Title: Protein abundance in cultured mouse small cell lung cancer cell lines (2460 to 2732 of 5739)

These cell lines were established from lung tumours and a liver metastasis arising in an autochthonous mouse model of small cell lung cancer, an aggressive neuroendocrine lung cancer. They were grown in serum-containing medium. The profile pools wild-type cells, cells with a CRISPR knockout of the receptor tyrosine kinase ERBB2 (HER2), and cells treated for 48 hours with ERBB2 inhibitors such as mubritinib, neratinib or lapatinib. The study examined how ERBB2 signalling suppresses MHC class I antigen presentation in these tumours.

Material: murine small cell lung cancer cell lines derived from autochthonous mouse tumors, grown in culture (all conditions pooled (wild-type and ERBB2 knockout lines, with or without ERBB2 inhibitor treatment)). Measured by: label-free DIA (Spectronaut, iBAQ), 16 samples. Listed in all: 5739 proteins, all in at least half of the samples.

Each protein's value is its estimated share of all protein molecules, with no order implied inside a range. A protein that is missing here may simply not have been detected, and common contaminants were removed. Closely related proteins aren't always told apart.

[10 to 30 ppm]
Aarsd1 [Q3THG9]
Acbd5 [Q5XG73]
Acy1 [Q99JW2]
Adprh [P54923]
Afg3l2 [Q8JZQ2]
Agfg2 [Q80WC7]
Ago2 [Q8CJG0]
Aldh3a1 [P47739]
Amdhd2 [Q8JZV7]
Anapc1 [P53995]
Ankrd1 [Q9CR42]
Ap3b1 [Q9Z1T1]
Apoo [Q9DCZ4]
Arf2 [Q8BSL7]
Arhgap5 [P97393]
Asph [Q8BSY0]
Atp2b1 [G5E829]
Atp6ap1 [Q9R1Q9]
Atp6v0a1 [Q9Z1G4]
Atp6v1h [Q8BVE3]
Atxn2 [O70305]
Baz1b [Q9Z277]
Bcl2l15 [Q08ED0]
Carnmt1 [Q80UY1]
Casp6 [O08738]
Ccnb1 [P24860]
Cd9 [P40240]
Cda [P56389]
Cdc23 [Q8BGZ4]
Cdc26 [Q99JP4]
Cdkn2aip [Q8BI72]
Cert1 [Q9EQG9]
Cetn2 [Q9R1K9]
Cfap36 [Q8C6E0]
Cgnl1 [Q6AW69]
Chchd1 [Q9CQA6]
Chchd6 [Q91VN4]
Chlsn [Q9CXL3]
Chmp5 [Q9D7S9]
Churc1 [Q6DG52]
Cluh [Q5SW19]
Cnot1 [Q6ZQ08]
Coasy [Q9DBL7]
Copg2 [Q9QXK3]
Cox7a2l [Q61387]
Cpsf1 [Q9EPU4]
Cpt2 [P52825]
Cstf3 [Q99LI7]
Ctcf [Q61164]
Cwc27 [Q3TKY6]
Cxadr [P97792]
Cyrib [Q921M7]
Dcaf7 [P61963]
Dcun1d5 [Q9CXV9]
Ddx20 [Q9JJY4]
Ddx24 [Q9ESV0]
Ddx47 [Q9CWX9]
Dhodh [O35435]
Dhps [Q3TXU5]
Diaph1 [O08808]
Dnajc11 [Q5U458]
Dnajc3 [Q91YW3]
Dnajc5 [P60904]
Dsp [E9Q557]
Ech1 [O35459]
Eif2ak2 [Q03963]
Elac2 [Q80Y81]
Elp2 [Q91WG4]
Elp3 [Q9CZX0]
Emc3 [Q99KI3]
Erg28 [Q9ERY9]
Exosc10 [P56960]
Fah [P35505]
Fermt2 [Q8CIB5]
Fkbp8 [O35465]
Flot2 [Q60634]
Gale [Q8R059]
Gatd1 [Q8BFQ8]
Gga1 [Q8R0H9]
Gnaq [P21279]
Gnl1 [P36916]
Golm1 [Q91XA2]
Gpkow [Q56A08]
Gpx1 [P11352]
Gpx4 [O70325]
Hmbs [P22907]
Hook2 [Q7TMK6]
Huwe1 [Q7TMY8]
Ifi204 [P0DOV2]
Igf2bp3 [Q9CPN8]
Igfbp7 [Q61581]
Ikbkg [O88522]
Inf2 [Q0GNC1]
Ints3 [Q7TPD0]
Itga6 [Q61739]
Itgb6 [Q9Z0T9]
Kdm1a [Q6ZQ88]
Kif20a [P97329]
Kif4 [P33174]
Klhdc4 [Q921I2]
Knop1 [Q9Z2Q2]
Larp4b [Q6A0A2]
Lgalsl [Q8VED9]
Llgl1 [Q80Y17]
Lpgat1 [Q91YX5]
Lrrfip2 [Q91WK0]
Ly6a [P05533]
Maea [Q4VC33]
Man1b1 [A2AJ15]
Map1b [P14873]
Map4k5 [Q8BPM2]
Mapk13 [Q9Z1B7]
Marcksl1 [P28667]
Mark2 [Q05512]
Med15 [Q924H2]
Med18 [Q9CZ82]
Mff [Q6PCP5]
Mfsd10 [Q9D2V8]
Mms19 [Q9D071]
Mnat1 [P51949]
Mre11 [Q61216]
Mrpl17 [Q9D8P4]
Mrpl19 [Q9D338]
Mrpl21 [Q9D1N9]
Mrpl30 [Q9D7N6]
Mrpl33 [Q9CQP0]
Mrpl37 [Q921S7]
Mrpl38 [Q8K2M0]
Mrps10 [Q80ZK0]
Mrps12 [O35680]
Mrps16 [Q9CPX7]
Mrps2 [Q924T2]
Mrps30 [Q9D0G0]
Mrps31 [Q61733]
Mrps33 [Q9D2R8]
Mrps9 [Q9D7N3]
Msi2 [Q920Q6]
Msln [Q61468]
Mtfr1l [Q9CWE0]
Mvb12a [Q78HU3]
Nanp [Q9CPT3]
Ncaph [Q8C156]
Ncbp1 [Q3UYV9]
Ndrg3 [Q9QYF9]
Ndufa7 [Q9Z1P6]
Ndufb7 [Q9CR61]
Ndufs7 [Q9DC70]
Necap2 [Q9D1J1]
Nfyc [P70353]
Nit1 [Q8VDK1]
Nle1 [Q8VEJ4]
Nlrp1a [Q2LKU9]
Nmral1 [Q8K2T1]
Nol11 [Q8BJW5]
Nrm [Q8VC65]
Ntmt1 [Q8R2U4]
Nubp1 [Q9R060]
Nudcd3 [Q8R1N4]
Nudt14 [Q9D142]
Nudt3 [Q9JI46]
Numb [Q9QZS3]
Nup85 [Q8R480]
Obsl1 [D3YYU8]
Ormdl2 [Q9CQZ0]
Osbpl9 [A2A8Z1]
Otud6b [Q8K2H2]
Pals1 [Q9JLB2]
Pc [Q05920]
Pcyt2 [Q922E4]
Pdhx [Q8BKZ9]
Pds5a [Q6A026]
Pfn2 [Q9JJV2]
Phyhd1 [Q9DB26]
Pip4k2c [Q91XU3]
Pisd [Q8BSF4]
Pkp2 [Q9CQ73]
Pkp3 [Q9QY23]
Pmf1 [Q9CPV5]
Pnpt1 [Q8K1R3]
Pola2 [P33611]
Pold2 [O35654]
Ppan [Q91YU8]
Ppie [Q9QZH3]
Ppif [Q99KR7]
Ppil3 [Q9D6L8]
Ppp2r1b [Q7TNP2]
Ppp4r3a [Q6P2K6]
Prim1 [P20664]
Prkacb [P68181]
Prkag1 [O54950]
Prkar2b [P31324]
Prkca [P20444]
Procr [Q64695]
Prpf39 [Q8K2Z2]
Psen2 [Q61144]
Ptgs1 [P22437]
Ptpn2 [Q06180]
Ptpn23 [Q6PB44]
Ptpn6 [P29351]
Ptpn9 [O35239]
Pus10 [Q9D3U0]
Splicing factor C9orf78 homolog (Q3TQI7)
Qtrt2 [B8ZXI1]
Rab27a [Q9ERI2]
Rab9a [Q9R0M6]
Rabggta [Q9JHK4]
Rbm12b1 [Q80YR9]
Rbm27 [Q5SFM8]
Rbm28 [Q8CGC6]
Rbm4 [Q8C7Q4]
Rfc2 [Q9WUK4]
Rnf114 [Q9ET26]
Rpap3 [Q9D706]
Rsrc2 [A2RTL5]
Sarg [Q8BI29]
Scarb2 [O35114]
Scly [Q9JLI6]
Scrn2 [Q8VCA8]
Sdf2l1 [Q9ESP1]
Selenof [Q9ERR7]
Serpinb2 [P12388]
Serpinb8 [O08800]
Setd7 [Q8VHL1]
Shc1 [P98083]
Sin3a [Q60520]
Slc12a2 [P55012]
Sltm [Q8CH25]
Smpd4 [Q6ZPR5]
Smpdl3b [P58242]
Snap29 [Q9ERB0]
Spag9 [Q58A65]
Sptlc2 [P97363]
Sqle [P52019]
Sra1 [Q80VJ2]
Srpk2 [O54781]
Ssna1 [Q9JJ94]
Stam2 [O88811]
Strn [O55106]
Strn4 [P58404]
Stx3 [Q64704]
Stx7 [O70439]
Supt6h [Q62383]
Surf2 [P09926]
Tacc3 [Q9JJ11]
Tbc1d1 [Q60949]
Tcf25 [Q8R3L2]
Ten1 [Q9D7K2]
Tex264 [E9Q137]
Tfip11 [Q9ERA6]
Thoc5 [Q8BKT7]
Thoc7 [Q7TMY4]
Timm23 [Q9WTQ8]
Tnfaip3 [Q60769]
Tnpo3 [Q6P2B1]
Tor1a [Q9ER39]
Tor1aip1 [Q921T2]
Trim56 [Q80VI1]
Ttc9 [Q3V038]
Uba5 [Q8VE47]
Ube2t [Q9CQ37]
Ubxn4 [Q8VCH8]
Uckl1 [Q91YL3]
Utp3 [Q9JI13]
Vcpip1 [Q8CDG3]
Vps45 [P97390]
Wdr55 [Q9CX97]
Wipi2 [Q80W47]
Xab2 [Q9DCD2]
Ylpm1 [Q9R0I7]
Ythdf2 [Q91YT7]
Znf185 [Q62394]
Znf330 [Q922H9]
Zwint [Q9CQU5]